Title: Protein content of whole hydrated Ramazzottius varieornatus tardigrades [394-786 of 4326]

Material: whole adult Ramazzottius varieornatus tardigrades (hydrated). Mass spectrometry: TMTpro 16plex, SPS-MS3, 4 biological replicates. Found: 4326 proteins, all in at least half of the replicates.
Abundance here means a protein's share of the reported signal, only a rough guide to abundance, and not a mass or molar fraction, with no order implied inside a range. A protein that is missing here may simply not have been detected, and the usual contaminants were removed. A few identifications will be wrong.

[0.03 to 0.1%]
gene name,protein
ATPM1,Tardigrade-unique protein with predicted mitochondria targeting peptide 1
ATPM2,Tardigrade-unique protein with predicted mitochondria targeting peptide 2
RvY_00073-1,NAC-A/B domain-containing protein
RvY_00281-1,Cytochrome P450
RvY_00321-1,Apolipoprotein D
RvY_00418-3,CUB domain-containing protein
RvY_00525-1,glutathione transferase
RvY_00677-1,Large ribosomal subunit protein eL24
RvY_00690,Sidoreflexin
RvY_00692-1,40S ribosomal protein S15a
RvY_00770-1,Bulb-type lectin domain-containing protein
RvY_00782-1,UDP-N-acetylglucosamine diphosphorylase
RvY_00794-1,Peptidase M20 domain-containing protein 2
RvY_00921-1,Sushi domain-containing protein
RvY_00947-1,"ATP synthase subunit O, mitochondrial"
RvY_00973-1,Aquaporin-3
RvY_01104-1,Major facilitator superfamily (MFS) profile domain-containing protein
RvY_01149-1,T-complex protein 1 subunit delta
RvY_01159-1,Prohibitin
RvY_01162-1,Isocitrate dehydrogenase
RvY_01211,Uncharacterized protein
RvY_01363-1,Cytochrome c oxidase subunit 4
RvY_01467-1,LEA7
RvY_01600-1,Large ribosomal subunit protein uL16
RvY_01605-1,40S ribosomal protein S16
RvY_01623-1,ABC transporter domain-containing protein
RvY_01640-1,Cullin family profile domain-containing protein
RvY_01697-1,Peptidase M13 N-terminal domain-containing protein
RvY_01961-1,Saposin B-type domain-containing protein
RvY_02061-1,ZP domain-containing protein
RvY_02204-1,VIT domain-containing protein
RvY_02365-1,SAHS4
RvY_02388-1,SRCR domain-containing protein
RvY_02412,Calponin-homology (CH) domain-containing protein
RvY_02526,Troponin T
RvY_02602-1,ADP/ATP translocase
RvY_03176-1,Eukaryotic translation initiation factor 3 subunit D
RvY_03180-1,Uncharacterized protein
RvY_03213-1,MD-2-related lipid-recognition domain-containing protein
RvY_03235-1,Peptidase M24 domain-containing protein
RvY_03446-1,Uncharacterized protein
RvY_03479-1,TRPM SLOG domain-containing protein
RvY_03483-1,TRPM SLOG domain-containing protein
RvY_03617,LIM zinc-binding domain-containing protein
RvY_03745-1,Peptidase S1 domain-containing protein
RvY_03751,Uncharacterized protein
RvY_03784-1,Endoplasmic reticulum vesicle transporter C-terminal domain-containing protein
RvY_03809,Cytosolic purine 5-nucleotidase
RvY_04192-1,LolA-like domain-containing protein
RvY_04301-1,dolichyl-diphosphooligosaccharide--protein glycotransferase
RvY_04717-1,Uncharacterized protein
RvY_04766-1,Glutathione S-transferase omega
RvY_04795-1,Aldose 1-epimerase
RvY_04854-1,EHD1
RvY_04908-1,Endoplasmic reticulum lectin 1
RvY_04934-1,SOD_CuZN7
RvY_04967-1,VHS domain-containing protein
RvY_05058-1,Chitin-binding type-2 domain-containing protein
RvY_05197-1,Uncharacterized protein
RvY_05232-1,Extended synaptotagmin-2
RvY_05257-1,Dihydrolipoyl dehydrogenase
RvY_05319-1,Pyruvate dehydrogenase E1 component subunit beta
RvY_05320-1,PH domain-containing protein
RvY_05331-1,Uncharacterized protein
RvY_05337-1,Endoplasmic reticulum transmembrane protein
RvY_05384-1,Malate dehydrogenase
RvY_05435-1,NADH dehydrogenase [ubiquinone] 1 beta subcomplex subunit 10
RvY_05454-1,LEM domain-containing protein
RvY_05496-1,Dystroglycan 1
RvY_05584-1,"ATP synthase subunit gamma, mitochondrial"
RvY_05611-1,vesicle-fusing ATPase
RvY_05677-1,SH3 domain-containing protein
RvY_05702,Paraoxonase
RvY_05791,L-type lectin-like domain-containing protein
RvY_05932-1,VOC domain-containing protein
RvY_06060-1,Dymeclin
RvY_06137-1,Uncharacterized protein
RvY_06155-1,Titin
RvY_06165,Uncharacterized protein
RvY_06265,Acid phosphatase
RvY_06324,Annexin
RvY_06465-1,Uncharacterized protein
RvY_06479-1,Vesicle-fusing ATPase
RvY_06594-2,Uncharacterized protein
RvY_06625-1,MARVEL domain-containing protein
RvY_06655-1,Chitin-binding type-2 domain-containing protein
RvY_06660-1,procollagen-proline 4-dioxygenase
RvY_06960,Uncharacterized protein
RvY_07001-1,Peptidase M13 C-terminal domain-containing protein
RvY_07038-1,L-fucose mutarotase
RvY_07173-1,"Methylcrotonoyl-CoA carboxylase subunit alpha, mitochondrial"
RvY_07193-1,valine--tRNA ligase
RvY_07194,GST N-terminal domain-containing protein
RvY_07229-1,"Propionyl-CoA carboxylase alpha chain, mitochondrial"
RvY_07243-1,MI domain-containing protein
RvY_07264-1,SMP domain-containing protein
RvY_07312-1,MATH domain-containing protein
RvY_07427-1,Acylamino-acid-releasing enzyme
RvY_07559-1,Proteasome activator complex subunit 4 C-terminal domain-containing protein
RvY_07678-1,Uncharacterized protein
RvY_07712-1,NADP-dependent oxidoreductase domain-containing protein
RvY_07802,Glutathione peroxidase
RvY_07809-1,LTD domain-containing protein
RvY_07825-1,Uncharacterized protein
RvY_07847,Lysosome-associated membrane glycoprotein 1
RvY_07876-1,Kazal-like domain-containing protein
RvY_07925-1,Glucosidase II subunit alpha
RvY_07949-1,"NADH dehydrogenase [ubiquinone] flavoprotein 1, mitochondrial"
RvY_07950-1,ATP-dependent RNA helicase DDX1
RvY_07958-1,Histone deacetylase domain-containing protein
RvY_07976-1,HECT-type E3 ubiquitin transferase
RvY_08151-1,"NADH dehydrogenase [ubiquinone] flavoprotein 2, mitochondrial"
RvY_08165-1,Large ribosomal subunit protein uL15
RvY_08322-1,Uncharacterized protein
RvY_08490-2,Uncharacterized protein
RvY_08551-1,S-adenosylmethionine synthase
RvY_08659-1,Carbonic anhydrase
RvY_08689-1,MPN domain-containing protein
RvY_08691-1,Uncharacterized protein
RvY_08724,Kinesin light chain
RvY_08743-1,LIM zinc-binding domain-containing protein
RvY_08886-1,UBX domain-containing protein
RvY_08896-1,carnitine O-palmitoyltransferase
RvY_08926-1,Mitochondrial glutamate carrier 2
RvY_08968-1,protein-synthesizing GTPase
RvY_09012-1,Ferritin
RvY_09151-1,Farnesyl pyrophosphate synthase
RvY_09202,RNA helicase
RvY_09260-1,Glycerol-3-phosphate dehydrogenase
RvY_09372-1,Coatomer subunit beta
RvY_09412-1,Dolichyl-diphosphooligosaccharide--protein glycosyltransferase 48 kDa subunit
RvY_09543-1,Vacuolar protein sorting-associated protein 35
RvY_09843-1,UDP-glucose:glycoprotein glucosyltransferase
RvY_09994-1,Thioredoxin domain-containing protein
RvY_10032,RanBD1 domain-containing protein
RvY_10068-1,"Succinate dehydrogenase [ubiquinone] iron-sulfur subunit, mitochondrial"
RvY_10170-1,HIT domain-containing protein
RvY_10222-1,Thioredoxin domain-containing protein
RvY_10229-1,Alpha-galactosidase
RvY_10367,Aminopeptidase
RvY_10513-1,RING-type domain-containing protein
RvY_10536-1,UDP-glucuronosyltransferase
RvY_10575-1,Uncharacterized protein
RvY_10670-1,"Trans-1,2-dihydrobenzene-1,2-diol dehydrogenase"
RvY_10685-1,peptidylprolyl isomerase
RvY_10973-1,Dolichol-phosphate mannosyltransferase subunit 1
RvY_11018-1,Importin N-terminal domain-containing protein
RvY_11118-1,PX domain-containing protein
RvY_11195-1,Vacuolar proton pump subunit B
RvY_11216-1,Guanine nucleotide-binding protein subunit alpha
RvY_11383-1,Coatomer subunit delta
RvY_11503,Papilin
RvY_11963-1,Succinyl-CoA:3-ketoacid-coenzyme A transferase
RvY_12009,E2 ubiquitin-conjugating enzyme
RvY_12046-1,Aminopeptidase
RvY_12169-1,Cystatin domain-containing protein
RvY_12383-1,Troponin T
RvY_12417-1,Importin N-terminal domain-containing protein
RvY_12557-1,AAA+ ATPase domain-containing protein
RvY_12593-1,Uncharacterized protein
RvY_12651-1,Chitin-binding type-2 domain-containing protein
RvY_12659-1,Uncharacterized protein
RvY_12713-1,EF-hand domain-containing protein
RvY_12774-1,Uncharacterized protein
RvY_12784-1,Ubiquitin-activating enzyme E1 C-terminal domain-containing protein
RvY_12906,MORN repeat-containing protein 5
RvY_12913-1,Proteasome subunit beta
RvY_12917-1,Eukaryotic translation initiation factor 5A
RvY_13010-1,Glycosyltransferase 2-like domain-containing protein
RvY_13014-1,Uncharacterized protein
RvY_13095-1,"Trans-1,2-dihydrobenzene-1,2-diol dehydrogenase"
RvY_13107-1,DOMON domain-containing protein
RvY_13205-1,FAD/NAD(P)-binding domain-containing protein
RvY_13337-1,Glycine zipper domain-containing protein
RvY_13346-1,Serrate RNA effector molecule homolog
RvY_13550-1,Myosin motor domain-containing protein
RvY_13576-1,mannose-6-phosphate isomerase
RvY_13634-1,TauD/TfdA-like domain-containing protein
RvY_13937-1,"NADH dehydrogenase [ubiquinone] 1 alpha subcomplex subunit 9, mitochondrial"
RvY_13942-1,Beta-hexosaminidase
RvY_14174-1,Elongation factor Tu
RvY_14200-1,AP complex subunit beta
RvY_14214-1,"1,4-alpha-glucan branching enzyme"
RvY_14392-1,leucine--tRNA ligase
RvY_14481-1,urocanate hydratase
RvY_14488-1,Phosphomannomutase
RvY_14510-1,Titin
RvY_14529-1,PIN domain-containing protein
RvY_14542-1,Polyadenylate-binding protein
RvY_14554-1,Enoyl reductase (ER) domain-containing protein
RvY_14572,"Succinate dehydrogenase [ubiquinone] flavoprotein subunit, mitochondrial"
RvY_14652-1,Uncharacterized protein
RvY_14675-1,Profilin
RvY_14744-1,Thioredoxin domain-containing protein
RvY_15076-1,Rieske domain-containing protein
RvY_15158-1,phosphoethanolamine N-methyltransferase
RvY_15449-1,TOG domain-containing protein
RvY_15451-1,Histone H2B
RvY_15534-1,Large ribosomal subunit protein eL14
RvY_15699-1,Proteasome subunit alpha type
RvY_15726-1,Catalase
RvY_15835-1,Pentacotripeptide-repeat region of PRORP domain-containing protein
RvY_15866-1,Large ribosomal subunit protein P1
RvY_15952-1,ATP-dependent 6-phosphofructokinase
RvY_15994-1,Treh acid
RvY_16033-1,PCI domain-containing protein
RvY_16130-1,SEA domain-containing protein
RvY_16132-1,SEA domain-containing protein
RvY_16239-1,N-acetyltransferase domain-containing protein
RvY_16379-1,RRM domain-containing protein
RvY_16409-1,Small ribosomal subunit protein uS7 domain-containing protein
RvY_16467-1,Dehydrogenase/reductase SDR family member 11
RvY_16633-1,Integrin beta
RvY_16653-1,RRM domain-containing protein
RvY_16760-1,Uncharacterized protein
RvY_16762-1,Minor histocompatibility antigen H13
RvY_16876-1,AAA+ ATPase domain-containing protein
RvY_16909,Thioredoxin-disulfide reductase
RvY_16938-1,"ATP synthase subunit f, mitochondrial"
RvY_17065-1,40S ribosomal protein S12
RvY_17074-1,Uncharacterized protein
RvY_17075-1,Methyltransferase domain-containing protein
RvY_17140,Vitellogenin domain-containing protein
RvY_17174-1,60S ribosomal protein L11
RvY_17201-1,Acetyltransferase component of pyruvate dehydrogenase complex
RvY_17380-1,"Asparagine--tRNA ligase, cytoplasmic"
RvY_17416-1,Histone H3
RvY_17432-1,Isocitrate dehydrogenase
RvY_17506-1,CBS domain-containing protein
RvY_17573-1,EF-hand domain-containing protein
RvY_17755-1,Adenylosuccinate synthetase
RvY_17797,BAT2 N-terminal domain-containing protein
RvY_17844-1,3-hydroxyacyl-CoA dehydrogenase
RvY_18136-1,E1 ubiquitin-activating enzyme
RvY_18278-1,P-type domain-containing protein
RvY_18279-1,LEA2
RvY_18561-1,threonine--tRNA ligase
RvY_18605-1,40S ribosomal protein S7
RvY_18609-1,serine--tRNA ligase
RvY_18796-1,Acid phosphatase
RvY_18812-1,Complex I-B15
RvY_18958-1,Guanine nucleotide-binding protein G(s) subunit alpha
RvY_19258-1,"phosphoglucomutase (alpha-D-glucose-1,6-bisphosphate-dependent)"
RvY_19358-1,3-keto-disaccharide hydrolase domain-containing protein
RvY_19457-1,Serpin domain-containing protein
RvY_19496-0,40S ribosomal protein S8

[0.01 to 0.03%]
gene name,name
ATPM5,Tardigrade-unique protein with predicted mitochondria targeting peptide 5
RvY_00121-1,Uncharacterized protein
RvY_00331-1,"Aspartate--tRNA ligase, cytoplasmic"
RvY_00406-1,Uncharacterized protein
RvY_00409-1,Cytochrome b561 domain-containing protein
RvY_00648-1,SOD_CuZN1
RvY_00769-1,Uncharacterized protein
RvY_00898-1,ubiquitinyl hydrolase 1
RvY_00971-1,Nose resistant-to-fluoxetine protein N-terminal domain-containing protein
RvY_00981-1,Serine/threonine protein phosphatase 2A regulatory subunit
RvY_01015-1,P-type domain-containing protein
RvY_01265,carbonyl reductase (NADPH)
RvY_01331-1,TOG domain-containing protein
RvY_01599-1,Uncharacterized protein
RvY_01615-1,Complex I-49kD
RvY_01967-1,ABC transporter domain-containing protein
RvY_02197-1,Dihydrolipoamide acetyltransferase component of pyruvate dehydrogenase complex
RvY_02281-1,Uncharacterized protein
RvY_02417-1,60S ribosomal protein L18a
RvY_02498-1,Large ribosomal subunit protein eL33
RvY_02554,ACB domain-containing protein
RvY_02782-1,DNA damage-binding protein 1
RvY_02840-1,phenylalanine--tRNA ligase
RvY_03214-1,Uncharacterized protein
RvY_03362-1,Troponin I
RvY_03463-1,Peptidase C1A papain C-terminal domain-containing protein
RvY_03505-1,14-3-3 domain-containing protein
RvY_03574-1,RCK N-terminal domain-containing protein
RvY_04191,Uncharacterized protein
RvY_04219-1,Transferrin-like domain-containing protein
RvY_04663-1,ENTH domain-containing protein
RvY_04713-1,Phosphotransferase
RvY_04718-1,RRM domain-containing protein
RvY_04755-1,6-phosphofructo-2-kinase domain-containing protein
RvY_04858-1,Uncharacterized protein
RvY_04869-1,"Isovaleryl-CoA dehydrogenase, mitochondrial"
RvY_05097-1,Uncharacterized protein
RvY_05186-1,Eukaryotic translation initiation factor 3 subunit L
RvY_05313-1,60S ribosomal protein L29
RvY_05471-1,Hypoxia up-regulated protein 1
RvY_05552-1,Succinate--CoA ligase
RvY_05568-1,isoleucine--tRNA ligase
RvY_05590-1,non-specific serine/threonine protein kinase
RvY_05631-1,Proliferating cell nuclear antigen
RvY_05670-1,Peptidase S1 domain-containing protein
RvY_05693-1,Large ribosomal subunit protein eL18
RvY_05819-1,Protein sleepless
RvY_06070-1,Major facilitator superfamily associated domain-containing protein
RvY_06122-1,"Phosphatidylinositol-3,4,5-trisphosphate 3-phosphatase"
RvY_06154,Ig-like domain-containing protein
RvY_06178-1,PITH domain-containing protein
RvY_06639-1,Glutathione synthetase
RvY_06691-1,Ubiquitin-like domain-containing protein
RvY_06844-1,Proteasome subunit alpha type
RvY_06859-1,Glycine cleavage system H protein
RvY_07071-1,26S proteasome regulatory subunit 7
RvY_07170-1,Nop domain-containing protein
RvY_07295-1,long-chain-fatty-acid--CoA ligase
RvY_07385-1,Endonuclease/exonuclease/phosphatase domain-containing protein
RvY_07496-1,SAP domain-containing protein
RvY_07713-1,5-oxoprolinase
RvY_07745-1,small monomeric GTPase
RvY_07782-1,Phospholysine phosphohistidine inorganic pyrophosphate phosphatase
RvY_08150-1,40S ribosomal protein S24
RvY_08214,Sulfite oxidase
RvY_08357-1,CUB domain-containing protein
RvY_08641-1,Uncharacterized protein
RvY_08656-1,Adenosylhomocysteinase
RvY_08756-1,Histone H2A
RvY_08862-1,GDP-L-fucose synthase
RvY_08978-1,Ubiquitin carboxyl-terminal hydrolase
RvY_09067-1,CAAX prenyl protease
RvY_09127-1,Cubilin
RvY_09232-1,Ribosomal protein S6 kinase
RvY_09459-1,Dihydropyrimidine dehydrogenase
RvY_09564-1,Elongation factor 1-gamma
RvY_09597-1,J domain-containing protein
RvY_09609-1,Multifunctional fusion protein
RvY_09614-1,NADH dehydrogenase [ubiquinone] 1 alpha subcomplex assembly factor 3
RvY_09627-1,Uncharacterized protein
RvY_09844-1,Small ribosomal subunit protein uS19
RvY_10003-1,Beta-galactosidase
RvY_10006-1,DUF4139 domain-containing protein
RvY_10083-1,RNA helicase
RvY_10160-1,Peptidase C1A papain C-terminal domain-containing protein
RvY_10224-1,Thioredoxin domain-containing protein
RvY_10267-1,Uncharacterized protein
RvY_10349-1,Metalloendopeptidase
RvY_10397-1,Cytosol aminopeptidase domain-containing protein
RvY_10515-1,Formimidoyltransferase-cyclodeaminase
RvY_10517-1,LEM domain-containing protein
RvY_10745-1,Calponin-homology (CH) domain-containing protein
RvY_10794-1,Thioredoxin
RvY_10964-1,Peptidyl-prolyl cis-trans isomerase
RvY_11043-1,Uncharacterized protein
RvY_11102-1,Malate dehydrogenase
RvY_11117-1,PPM-type phosphatase domain-containing protein
RvY_11149-1,ADP-ribosylation factor-like protein 1
RvY_12320-1,OBG-type G domain-containing protein
RvY_12507-1,Gamma-glutamyltransferase
RvY_12765-1,Uncharacterized protein
RvY_12773-1,CAHS11
RvY_12882-1,Eukaryotic translation initiation factor 3 subunit H
RvY_13039-1,Glycosyl hydrolase family 63 C-terminal domain-containing protein
RvY_13162-1,HTH La-type RNA-binding domain-containing protein
RvY_13320-1,Arp2/3 complex 34 kDa subunit
RvY_13412-1,Sec1 family domain-containing protein 1
RvY_13822-1,Prolyl endopeptidase
RvY_13887-1,Vta1/callose synthase N-terminal domain-containing protein
RvY_13994-1,Large ribosomal subunit protein uL22
RvY_14221,LIM zinc-binding domain-containing protein
RvY_14308,Lactoylglutathione lyase
RvY_14834-1,Peroxiredoxin-5
RvY_14843-1,Uncharacterized protein
RvY_14905-1,"Propionyl-CoA carboxylase beta chain, mitochondrial"
RvY_14921-1,S-(hydroxymethyl)glutathione dehydrogenase
RvY_14963-1,Uncharacterized protein
RvY_15007-1,FAS1 domain-containing protein
RvY_15012-1,Activator of Hsp90 ATPase AHSA1-like N-terminal domain-containing protein
RvY_15016-1,Proteasome subunit beta
RvY_15163-1,Ribosomal protein L3
RvY_15416,PDZ domain-containing protein
RvY_15442-1,OCIA domain-containing protein
RvY_15645-1,Tudor domain-containing protein
RvY_15718-1,Myosin motor domain-containing protein
RvY_15822-1,AAA+ ATPase domain-containing protein
RvY_15860,Archease domain-containing protein
RvY_15938-1,fumarate hydratase
RvY_15965-1,MIT domain-containing protein
RvY_16013-1,Saccharopine dehydrogenase NADP binding domain-containing protein
RvY_16113-1,PurE domain-containing protein
RvY_16387-1,Leucine-rich repeat flightless-interacting protein 2
RvY_16468-1,Dehydrogenase/reductase SDR family member 11
RvY_16694,FERM domain-containing protein
RvY_16785-1,Uncharacterized protein
RvY_16825-1,CAHS15
RvY_16885-1,beta-glucosidase
RvY_16954-1,Peptidase M12A domain-containing protein
RvY_17083-1,Phospholipase A-2-activating protein
RvY_17376-1,T-complex protein 1 subunit beta
RvY_17665,MRH domain-containing protein
RvY_17873-1,EGF-like domain-containing protein
RvY_18073-1,methylmalonyl-CoA mutase
RvY_18147-1,Eukaryotic translation initiation factor 3 subunit M
RvY_18445-1,RNA-splicing ligase RtcB homolog
RvY_18541-1,Lipase maturation factor
RvY_18924,EF-hand domain-containing protein